**Protein abundance in mock-infected Vero E6 African green monkey kidney cells at 24 hours (1 to 212 of 4041)**

Vero E6 cells are an African green monkey kidney epithelial line widely used to grow SARS-CoV-2. These cells were mock-infected and harvested 24 hours later as uninfected controls for an infection time course. Whole-cell lysates were labelled with isobaric TMTpro tags at the protein level before tryptic digestion and fractionation, so each protein is quantified through its lysine-labelled peptides.

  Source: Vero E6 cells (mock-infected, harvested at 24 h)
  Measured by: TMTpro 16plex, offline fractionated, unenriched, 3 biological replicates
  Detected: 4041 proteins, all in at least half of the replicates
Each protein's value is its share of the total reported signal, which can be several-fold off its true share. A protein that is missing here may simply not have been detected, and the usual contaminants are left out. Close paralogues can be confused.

{"rank": 1, "id": "PLEC", "protein": "Plectin", "amount (%)": 1.5}
{"rank": 2, "id": "MYH9", "protein": "Myosin heavy chain 9", "amount (%)": 0.97}
{"rank": 3, "id": "VIM", "protein": "Vimentin", "amount (%)": 0.87}
{"rank": 4, "id": "AKR1C3", "protein": "Aldo-keto reductase family 1 member C3", "amount (%)": 0.57}
{"rank": 5, "id": "EZR", "protein": "Ezrin", "amount (%)": 0.53}
{"rank": 6, "id": "H3C15", "protein": "Histone H3", "amount (%)": 0.44}
{"rank": 7, "id": "ENO1", "protein": "Enolase 1", "amount (%)": 0.41}
{"rank": 8, "id": "LMNA", "protein": "Lamin A/C", "amount (%)": 0.4}
{"rank": 9, "id": "SPTAN1", "protein": "Spectrin alpha, non-erythrocytic 1", "amount (%)": 0.37}
{"rank": 10, "id": "MSN", "protein": "Moesin", "amount (%)": 0.36}
{"rank": 11, "id": "HSPA5", "protein": "Heat shock protein family A (Hsp70) member 5", "amount (%)": 0.36}
{"rank": 12, "id": "A0A0D9RDR4", "protein": "Glyceraldehyde-3-phosphate dehydrogenase", "amount (%)": 0.34}
{"rank": 13, "id": "HSPA9", "protein": "Heat shock protein family A (Hsp70) member 9", "amount (%)": 0.28}
{"rank": 14, "id": "HSP90AB1", "protein": "Heat shock protein 90 alpha family class B member 1", "amount (%)": 0.28}
{"rank": 15, "id": "HSPA8", "protein": "Heat shock protein family A (Hsp70) member 8", "amount (%)": 0.28}
{"rank": 16, "id": "EIF3A", "protein": "Eukaryotic translation initiation factor 3 subunit A", "amount (%)": 0.27}
{"rank": 17, "id": "PDIA4", "protein": "Protein disulfide-isomerase A4", "amount (%)": 0.26}
{"rank": 18, "id": "EEF2", "protein": "Eukaryotic translation elongation factor 2", "amount (%)": 0.25}
{"rank": 19, "id": "A0A0D9SA58", "protein": "Phosphoglycerate mutase", "amount (%)": 0.24}
{"rank": 20, "id": "HDLBP", "protein": "High density lipoprotein binding protein", "amount (%)": 0.24}
{"rank": 21, "id": "RPL8", "protein": "Ribosomal protein L8", "amount (%)": 0.24}
{"rank": 22, "id": "HIST3H2A", "protein": "Histone H2A", "amount (%)": 0.23}
{"rank": 23, "id": "NME2", "protein": "Nucleoside diphosphate kinase", "amount (%)": 0.23}
{"rank": 24, "id": "GPI", "protein": "Glucose-6-phosphate isomerase", "amount (%)": 0.23}
{"rank": 25, "id": "MYH10", "protein": "Myosin heavy chain 10", "amount (%)": 0.22}
{"rank": 26, "id": "PRKDC", "protein": "Protein kinase, DNA-activated, catalytic subunit", "amount (%)": 0.22}
{"rank": 27, "id": "A0A0D9SDK6", "protein": "Annexin", "amount (%)": 0.22}
{"rank": 28, "id": "PRPF8", "protein": "Pre-mRNA processing factor 8", "amount (%)": 0.21}
{"rank": 29, "id": "DYNC1H1", "protein": "Dynein cytoplasmic 1 heavy chain 1", "amount (%)": 0.21}
{"rank": 30, "id": "TPM3", "protein": "Tropomyosin 3", "amount (%)": 0.21}
{"rank": 31, "id": "SMC1A", "protein": "Structural maintenance of chromosomes 1A", "amount (%)": 0.19}
{"rank": 32, "id": "HINT1", "protein": "Histidine triad nucleotide binding protein 1", "amount (%)": 0.19}
{"rank": 33, "id": "RPL13A", "protein": "Uncharacterized protein", "amount (%)": 0.19}
{"rank": 34, "id": "A0A0D9S602", "protein": "Ribosomal_L28e domain-containing protein", "amount (%)": 0.18}
{"rank": 35, "id": "CLTC", "protein": "Clathrin heavy chain", "amount (%)": 0.18}
{"rank": 36, "id": "TALDO1", "protein": "Transaldolase", "amount (%)": 0.18}
{"rank": 37, "id": "YWHAB", "protein": "Tyrosine 3-monooxygenase/tryptophan 5-monooxygenase activation protein beta", "amount (%)": 0.18}
{"rank": 38, "id": "SYNE2", "protein": "Spectrin repeat containing nuclear envelope protein 2", "amount (%)": 0.18}
{"rank": 39, "id": "TPM1", "protein": "Tropomyosin 1", "amount (%)": 0.17}
{"rank": 40, "id": "MACF1", "protein": "Microtubule actin crosslinking factor 1", "amount (%)": 0.17}
{"rank": 41, "id": "A0A0D9S3C9", "protein": "Ribosomal protein L19", "amount (%)": 0.16}
{"rank": 42, "id": "RPS3", "protein": "Ribosomal protein S3", "amount (%)": 0.16}
{"rank": 43, "id": "ALDH1A1", "protein": "Aldehyde dehydrogenase 1 family member A1", "amount (%)": 0.16}
{"rank": 44, "id": "A0A0D9SA62", "protein": "Peptidyl-prolyl cis-trans isomerase", "amount (%)": 0.16}
{"rank": 45, "id": "PRDX4", "protein": "Peroxiredoxin 4", "amount (%)": 0.16}
{"rank": 46, "id": "G6PD", "protein": "Glucose-6-phosphate 1-dehydrogenase", "amount (%)": 0.16}
{"rank": 47, "id": "TLN1", "protein": "Talin 1", "amount (%)": 0.16}
{"rank": 48, "id": "A0A0D9SD81", "protein": "Heat shock protein family A (Hsp70) member 1B", "amount (%)": 0.16}
{"rank": 49, "id": "SMC3", "protein": "Structural maintenance of chromosomes protein", "amount (%)": 0.16}
{"rank": 50, "id": "LMAN1", "protein": "Lectin, mannose binding 1", "amount (%)": 0.16}
{"rank": 51, "id": "SLC25A5", "protein": "Solute carrier family 25 member 5", "amount (%)": 0.16}
{"rank": 52, "id": "EIF3C", "protein": "Eukaryotic translation initiation factor 3 subunit C", "amount (%)": 0.15}
{"rank": 53, "id": "NARS", "protein": "Asparaginyl-tRNA synthetase", "amount (%)": 0.15}
{"rank": 54, "id": "TRAP1", "protein": "TNF receptor associated protein 1", "amount (%)": 0.15}
{"rank": 55, "id": "RPL24", "protein": "Ribosomal protein L24", "amount (%)": 0.15}
{"rank": 56, "id": "CCT4", "protein": "T-complex protein 1 subunit delta", "amount (%)": 0.15}
{"rank": 57, "id": "TUBB", "protein": "Tubulin beta chain", "amount (%)": 0.15}
{"rank": 58, "id": "A0A0D9RG87", "protein": "10 kDa heat shock protein, mitochondrial", "amount (%)": 0.15}
{"rank": 59, "id": "SPTBN1", "protein": "Spectrin beta chain", "amount (%)": 0.15}
{"rank": 60, "id": "A0A0D9RKX5", "protein": "SET nuclear proto-oncogene", "amount (%)": 0.15}
{"rank": 61, "id": "ACTN4", "protein": "Actinin alpha 4", "amount (%)": 0.15}
{"rank": 62, "id": "LUC7L2", "protein": "LUC7 like 2, pre-mRNA splicing factor", "amount (%)": 0.14}
{"rank": 63, "id": "PPL", "protein": "Periplakin", "amount (%)": 0.14}
{"rank": 64, "id": "VCL", "protein": "Vinculin", "amount (%)": 0.14}
{"rank": 65, "id": "A0A0D9SDL6", "protein": "Small ribosomal subunit protein eS17", "amount (%)": 0.14}
{"rank": 66, "id": "NONO", "protein": "NOPS domain-containing protein", "amount (%)": 0.14}
{"rank": 67, "id": "PFAS", "protein": "Phosphoribosylformylglycinamidine synthase", "amount (%)": 0.14}
{"rank": 68, "id": "P4HB", "protein": "Protein disulfide-isomerase", "amount (%)": 0.14}
{"rank": 69, "id": "A0A0D9QZV2", "protein": "IF rod domain-containing protein", "amount (%)": 0.13}
{"rank": 70, "id": "NUMA1", "protein": "Nuclear mitotic apparatus protein 1", "amount (%)": 0.13}
{"rank": 71, "id": "RPS3A", "protein": "40S ribosomal protein S3a", "amount (%)": 0.13}
{"rank": 72, "id": "RPS14", "protein": "Ribosomal protein S14", "amount (%)": 0.13}
{"rank": 73, "id": "SRSF1", "protein": "Serine/arginine-rich splicing factor 1", "amount (%)": 0.13}
{"rank": 74, "id": "HNRNPH2", "protein": "Heterogeneous nuclear ribonucleoprotein H2", "amount (%)": 0.13}
{"rank": 75, "id": "LMNB2", "protein": "Lamin B2", "amount (%)": 0.13}
{"rank": 76, "id": "PDIA3", "protein": "Protein disulfide-isomerase", "amount (%)": 0.13}
{"rank": 77, "id": "FLNA", "protein": "Filamin A", "amount (%)": 0.13}
{"rank": 78, "id": "HNRNPM", "protein": "Heterogeneous nuclear ribonucleoprotein M", "amount (%)": 0.13}
{"rank": 79, "id": "IMMT", "protein": "MICOS complex subunit MIC60", "amount (%)": 0.13}
{"rank": 80, "id": "HKDC1", "protein": "Hexokinase domain containing 1", "amount (%)": 0.13}
{"rank": 81, "id": "A0A0D9SEF0", "protein": "Ribosomal_L18e/L15P domain-containing protein", "amount (%)": 0.13}
{"rank": 82, "id": "A0A0D9RNT7", "protein": "Ubiquitin-like domain-containing protein", "amount (%)": 0.13}
{"rank": 83, "id": "GDI2", "protein": "Rab GDP dissociation inhibitor", "amount (%)": 0.13}
{"rank": 84, "id": "GSTP1", "protein": "Glutathione S-transferase pi 1", "amount (%)": 0.12}
{"rank": 85, "id": "ARHGDIA", "protein": "Rho GDP dissociation inhibitor alpha", "amount (%)": 0.12}
{"rank": 86, "id": "RAD50", "protein": "Zinc-hook domain-containing protein", "amount (%)": 0.12}
{"rank": 87, "id": "AHCY", "protein": "Adenosylhomocysteinase", "amount (%)": 0.12}
{"rank": 88, "id": "UTRN", "protein": "Utrophin", "amount (%)": 0.12}
{"rank": 89, "id": "GARS", "protein": "Glycyl-tRNA synthetase", "amount (%)": 0.12}
{"rank": 90, "id": "PRPF6", "protein": "Pre-mRNA processing factor 6", "amount (%)": 0.12}
{"rank": 91, "id": "HNRNPC", "protein": "Heterogeneous nuclear ribonucleoprotein C (C1/C2)", "amount (%)": 0.12}
{"rank": 92, "id": "SUPT16H", "protein": "SPT16 homolog, facilitates chromatin remodeling subunit", "amount (%)": 0.12}
{"rank": 93, "id": "TCP1", "protein": "T-complex 1", "amount (%)": 0.12}
{"rank": 94, "id": "EFHD2", "protein": "EF-hand domain family member D2", "amount (%)": 0.12}
{"rank": 95, "id": "EIF4G1", "protein": "Eukaryotic translation initiation factor 4 gamma 1", "amount (%)": 0.12}
{"rank": 96, "id": "STAT1", "protein": "Signal transducer and activator of transcription", "amount (%)": 0.12}
{"rank": 97, "id": "DDX23", "protein": "DEAD-box helicase 23", "amount (%)": 0.12}
{"rank": 98, "id": "A0A0D9SBN8", "protein": "S4 RNA-binding domain-containing protein", "amount (%)": 0.12}
{"rank": 99, "id": "ANXA4", "protein": "Annexin", "amount (%)": 0.12}
{"rank": 100, "id": "TPR", "protein": "Translocated promoter region, nuclear basket protein", "amount (%)": 0.12}
{"rank": 101, "id": "LRRC59", "protein": "Leucine rich repeat containing 59", "amount (%)": 0.12}
{"rank": 102, "id": "TARS", "protein": "Threonyl-tRNA synthetase", "amount (%)": 0.12}
{"rank": 103, "id": "SRSF9", "protein": "Serine and arginine rich splicing factor 9", "amount (%)": 0.12}
{"rank": 104, "id": "A0A0D9S9R6", "protein": "COX6C domain-containing protein", "amount (%)": 0.12}
{"rank": 105, "id": "EEF1G", "protein": "Eukaryotic translation elongation factor 1 gamma", "amount (%)": 0.12}
{"rank": 106, "id": "MYLK", "protein": "Myosin light chain kinase", "amount (%)": 0.11}
{"rank": 107, "id": "EIF1AX", "protein": "Eukaryotic translation initiation factor 1A X-linked", "amount (%)": 0.11}
{"rank": 108, "id": "CAST", "protein": "Calpastatin", "amount (%)": 0.11}
{"rank": 109, "id": "NUCB1", "protein": "Nucleobindin 1", "amount (%)": 0.11}
{"rank": 110, "id": "A0A0D9S9U1", "protein": "Ribosomal_L7Ae domain-containing protein", "amount (%)": 0.11}
{"rank": 111, "id": "SAFB", "protein": "Scaffold attachment factor B", "amount (%)": 0.11}
{"rank": 112, "id": "MKI67", "protein": "Marker of proliferation Ki-67", "amount (%)": 0.11}
{"rank": 113, "id": "ANXA1", "protein": "Annexin", "amount (%)": 0.11}
{"rank": 114, "id": "ACTR2", "protein": "Actin-related protein 2", "amount (%)": 0.11}
{"rank": 115, "id": "CCT8", "protein": "Chaperonin containing TCP1 subunit 8", "amount (%)": 0.11}
{"rank": 116, "id": "XRCC5", "protein": "X-ray repair cross-complementing protein 5", "amount (%)": 0.11}
{"rank": 117, "id": "RNF213", "protein": "Ring finger protein 213", "amount (%)": 0.11}
{"rank": 118, "id": "STIP1", "protein": "Stress induced phosphoprotein 1", "amount (%)": 0.11}
{"rank": 119, "id": "A0A0D9S890", "protein": "Large ribosomal subunit protein uL5", "amount (%)": 0.11}
{"rank": 120, "id": "SF3B1", "protein": "Splicing factor 3b subunit 1", "amount (%)": 0.11}
{"rank": 121, "id": "ABCB1", "protein": "ATP binding cassette subfamily B member 1", "amount (%)": 0.11}
{"rank": 122, "id": "UBA2", "protein": "SUMO-activating enzyme subunit 2", "amount (%)": 0.11}
{"rank": 123, "id": "EIF4H", "protein": "Eukaryotic translation initiation factor 4H", "amount (%)": 0.11}
{"rank": 124, "id": "A0A0D9SC26", "protein": "Large ribosomal subunit protein uL22", "amount (%)": 0.11}
{"rank": 125, "id": "PDCD6IP", "protein": "BRO1 domain-containing protein", "amount (%)": 0.11}
{"rank": 126, "id": "TKT", "protein": "Transketolase", "amount (%)": 0.11}
{"rank": 127, "id": "PABPC1", "protein": "Polyadenylate-binding protein", "amount (%)": 0.11}
{"rank": 128, "id": "ABCF1", "protein": "ATP binding cassette subfamily F member 1", "amount (%)": 0.11}
{"rank": 129, "id": "PHB2", "protein": "Prohibitin", "amount (%)": 0.11}
{"rank": 130, "id": "PNPT1", "protein": "Polyribonucleotide nucleotidyltransferase 1", "amount (%)": 0.1}
{"rank": 131, "id": "EIF3D", "protein": "Eukaryotic translation initiation factor 3 subunit D", "amount (%)": 0.1}
{"rank": 132, "id": "DCTN1", "protein": "CAP-Gly domain-containing protein", "amount (%)": 0.1}
{"rank": 133, "id": "ACACA", "protein": "Acetyl-CoA carboxylase alpha", "amount (%)": 0.1}
{"rank": 134, "id": "ZMAT2", "protein": "Zinc finger matrin-type 2", "amount (%)": 0.1}
{"rank": 135, "id": "SMARCA5", "protein": "SWI/SNF related, matrix associated, actin dependent regulator of chromatin, subfamily a, member 5", "amount (%)": 0.1}
{"rank": 136, "id": "PFKP", "protein": "ATP-dependent 6-phosphofructokinase", "amount (%)": 0.1}
{"rank": 137, "id": "HIP1", "protein": "Huntingtin interacting protein 1", "amount (%)": 0.1}
{"rank": 138, "id": "AKR1B1", "protein": "Aldo-keto reductase family 1 member B", "amount (%)": 0.1}
{"rank": 139, "id": "HNRNPUL1", "protein": "Heterogeneous nuclear ribonucleoprotein U like 1", "amount (%)": 0.1}
{"rank": 140, "id": "GADD45GIP1", "protein": "GADD45G interacting protein 1", "amount (%)": 0.1}
{"rank": 141, "id": "LRP1", "protein": "LDL receptor related protein 1", "amount (%)": 0.1}
{"rank": 142, "id": "AARS", "protein": "Alanyl-tRNA synthetase", "amount (%)": 0.1}
{"rank": 143, "id": "TBCD", "protein": "Tubulin folding cofactor D", "amount (%)": 0.1}
{"rank": 144, "id": "EIF5B", "protein": "Eukaryotic translation initiation factor 5B", "amount (%)": 0.1}
{"rank": 145, "id": "MCM6", "protein": "DNA helicase", "amount (%)": 0.099}
{"rank": 146, "id": "YWHAE", "protein": "Tyrosine 3-monooxygenase/tryptophan 5-monooxygenase activation protein epsilon", "amount (%)": 0.099}
{"rank": 147, "id": "A0A0D9RX68", "protein": "PC4 domain-containing protein", "amount (%)": 0.099}
{"rank": 148, "id": "ANXA6", "protein": "Annexin", "amount (%)": 0.099}
{"rank": 149, "id": "ATP5F1A", "protein": "ATP synthase subunit alpha", "amount (%)": 0.098}
{"rank": 150, "id": "PYGL", "protein": "Alpha-1,4 glucan phosphorylase", "amount (%)": 0.097}
{"rank": 151, "id": "HNRNPUL2", "protein": "Heterogeneous nuclear ribonucleoprotein U-like protein 2", "amount (%)": 0.097}
{"rank": 152, "id": "A0A0D9S9G7", "protein": "Ribosomal protein L37", "amount (%)": 0.097}
{"rank": 153, "id": "PRKCSH", "protein": "Protein kinase C substrate 80K-H", "amount (%)": 0.097}
{"rank": 154, "id": "A0A0D9SAV7", "protein": "Ribosomal_L16 domain-containing protein", "amount (%)": 0.097}
{"rank": 155, "id": "A0A0D9RKP7", "protein": "PPR_long domain-containing protein", "amount (%)": 0.095}
{"rank": 156, "id": "A0A0D9SBE5", "protein": "Large ribosomal subunit protein uL3", "amount (%)": 0.094}
{"rank": 157, "id": "DPYSL3", "protein": "Dihydropyrimidinase like 3", "amount (%)": 0.094}
{"rank": 158, "id": "DHX9", "protein": "DExH-box helicase 9", "amount (%)": 0.093}
{"rank": 159, "id": "HECTD1", "protein": "HECT domain E3 ubiquitin protein ligase 1", "amount (%)": 0.093}
{"rank": 160, "id": "ATP2A2", "protein": "Calcium-transporting ATPase", "amount (%)": 0.092}
{"rank": 161, "id": "CD44", "protein": "CD44 molecule (Indian blood group)", "amount (%)": 0.092}
{"rank": 162, "id": "ALDOA", "protein": "Fructose-bisphosphate aldolase", "amount (%)": 0.092}
{"rank": 163, "id": "ATAD3A", "protein": "ATPase family AAA domain containing 3A", "amount (%)": 0.092}
{"rank": 164, "id": "DST", "protein": "Dystonin", "amount (%)": 0.091}
{"rank": 165, "id": "SNRNP200", "protein": "Small nuclear ribonucleoprotein U5 subunit 200", "amount (%)": 0.091}
{"rank": 166, "id": "A0A0D9SCS0", "protein": "Large ribosomal subunit protein eL33", "amount (%)": 0.091}
{"rank": 167, "id": "RPS19", "protein": "Ribosomal protein S19", "amount (%)": 0.091}
{"rank": 168, "id": "ANXA5", "protein": "Annexin", "amount (%)": 0.091}
{"rank": 169, "id": "SERPINE1", "protein": "Serpin family E member 1", "amount (%)": 0.09}
{"rank": 170, "id": "SNRPD2", "protein": "Small nuclear ribonucleoprotein Sm D2", "amount (%)": 0.09}
{"rank": 171, "id": "MYOF", "protein": "Myoferlin", "amount (%)": 0.09}
{"rank": 172, "id": "RPS5", "protein": "Ribosomal protein S5", "amount (%)": 0.09}
{"rank": 173, "id": "CEP170", "protein": "Centrosomal protein 170", "amount (%)": 0.09}
{"rank": 174, "id": "SNRNP70", "protein": "Small nuclear ribonucleoprotein U1 subunit 70", "amount (%)": 0.09}
{"rank": 175, "id": "A0A0D9SAC9", "protein": "Small ribosomal subunit protein eS28", "amount (%)": 0.09}
{"rank": 176, "id": "IQGAP1", "protein": "IQ motif containing GTPase activating protein 1", "amount (%)": 0.089}
{"rank": 177, "id": "CLTB", "protein": "Clathrin light chain", "amount (%)": 0.089}
{"rank": 178, "id": "A0A0D9S4E1", "protein": "Phosphatidylethanolamine-binding protein 1", "amount (%)": 0.088}
{"rank": 179, "id": "CCT6A", "protein": "Chaperonin containing TCP1 subunit 6A", "amount (%)": 0.088}
{"rank": 180, "id": "TUBA1B", "protein": "Tubulin alpha chain", "amount (%)": 0.087}
{"rank": 181, "id": "MATR3", "protein": "Matrin-3", "amount (%)": 0.087}
{"rank": 182, "id": "A0A0D9S9M0", "protein": "Actin, cytoplasmic 1", "amount (%)": 0.087}
{"rank": 183, "id": "DDX39A", "protein": "DExD-box helicase 39A", "amount (%)": 0.086}
{"rank": 184, "id": "RPL14", "protein": "Ribosomal_L14e domain-containing protein", "amount (%)": 0.085}
{"rank": 185, "id": "HARS", "protein": "Histidyl-tRNA synthetase", "amount (%)": 0.085}
{"rank": 186, "id": "PTBP1", "protein": "Polypyrimidine tract binding protein 1", "amount (%)": 0.085}
{"rank": 187, "id": "RARS", "protein": "Arginyl-tRNA synthetase", "amount (%)": 0.084}
{"rank": 188, "id": "EPRS", "protein": "Glutamyl-prolyl-tRNA synthetase", "amount (%)": 0.084}
{"rank": 189, "id": "ACO2", "protein": "Aconitate hydratase, mitochondrial", "amount (%)": 0.084}
{"rank": 190, "id": "GLUD1", "protein": "ELFV_dehydrog domain-containing protein", "amount (%)": 0.084}
{"rank": 191, "id": "PARP1", "protein": "Poly(ADP-ribose) polymerase 1", "amount (%)": 0.084}
{"rank": 192, "id": "NUCKS1", "protein": "Nuclear casein kinase and cyclin dependent kinase substrate 1", "amount (%)": 0.084}
{"rank": 193, "id": "HNRNPK", "protein": "Heterogeneous nuclear ribonucleoprotein K", "amount (%)": 0.083}
{"rank": 194, "id": "GDI1", "protein": "Rab GDP dissociation inhibitor", "amount (%)": 0.083}
{"rank": 195, "id": "STAG1", "protein": "Stromal antigen 1", "amount (%)": 0.083}
{"rank": 196, "id": "CAVIN1", "protein": "Caveolae associated protein 1", "amount (%)": 0.082}
{"rank": 197, "id": "KTN1", "protein": "Kinectin 1", "amount (%)": 0.082}
{"rank": 198, "id": "CCT3", "protein": "T-complex protein 1 subunit gamma", "amount (%)": 0.082}
{"rank": 199, "id": "SNRPA1", "protein": "Small nuclear ribonucleoprotein polypeptide A", "amount (%)": 0.082}
{"rank": 200, "id": "FASN", "protein": "Fatty acid synthase", "amount (%)": 0.082}
{"rank": 201, "id": "RPS6", "protein": "40S ribosomal protein S6", "amount (%)": 0.082}
{"rank": 202, "id": "PGK1", "protein": "Phosphoglycerate kinase", "amount (%)": 0.082}
{"rank": 203, "id": "POGLUT2", "protein": "Protein O-glucosyltransferase 2", "amount (%)": 0.081}
{"rank": 204, "id": "VCP", "protein": "Valosin containing protein", "amount (%)": 0.081}
{"rank": 205, "id": "ANKLE2", "protein": "Ankyrin repeat and LEM domain containing 2", "amount (%)": 0.081}
{"rank": 206, "id": "PRDX5", "protein": "Peroxiredoxin", "amount (%)": 0.081}
{"rank": 207, "id": "SFPQ", "protein": "Splicing factor proline and glutamine rich", "amount (%)": 0.081}
{"rank": 208, "id": "COTL1", "protein": "Coactosin like F-actin binding protein 1", "amount (%)": 0.08}
{"rank": 209, "id": "UBA1", "protein": "Ubiquitin like modifier activating enzyme 1", "amount (%)": 0.08}
{"rank": 210, "id": "CDH6", "protein": "Cadherin 6", "amount (%)": 0.08}
{"rank": 211, "id": "A0A0D9RI07", "protein": "Annexin", "amount (%)": 0.08}
{"rank": 212, "id": "RPS21", "protein": "40S ribosomal protein S21", "amount (%)": 0.08}

Large cytoskeletal and cell-adhesion proteins lead the list, including plectin, non-muscle myosin 9, vimentin, ezrin and moesin. Glycolytic enzymes such as enolase 1 and GAPDH sit alongside the chaperones HSP90AB1, HSPA8 and the ER chaperone HSPA5. Because quantification relies only on lysine-containing peptides, large proteins with many such peptides may rank higher than their molar abundance alone would suggest.